## LOC100783150, Alpha-L-arabinofuranosidase B arabinose-binding domain-containing protein, Glycine max

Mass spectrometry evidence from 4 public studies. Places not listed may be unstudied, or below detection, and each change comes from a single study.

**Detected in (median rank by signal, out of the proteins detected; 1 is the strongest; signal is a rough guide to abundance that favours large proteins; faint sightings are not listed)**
• alternative protein food [rank 1100 of 4300 (1 study)]
• leaf [rank 1600 of 7200 (1 study)]
• seed [rank 1300 of 3500 (1 study)]
• root [rank 1900 of 5500 (1 study)]